Title: Equus caballus PMPCB, peptidase (mitochondrial processing) beta

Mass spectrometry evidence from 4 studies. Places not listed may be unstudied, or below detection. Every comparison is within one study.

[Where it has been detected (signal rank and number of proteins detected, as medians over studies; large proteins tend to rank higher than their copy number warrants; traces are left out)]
  right ventricle; #760 of 4600 (1 study)
  right atrium; #730 of 3900 (2 studies, 580 to 880)
  left ventricle; #760 of 3600 (2 studies, 600 to 920)
  left atrium; #760 of 3100 (3 studies, 590 to 780)
  common digital extensor tendon; #2000 of 3800 (1 study)
  superficial digital flexor tendon; #2500 of 4600 (1 study)
  deep digital flexor tendon; #2500 of 3900 (1 study)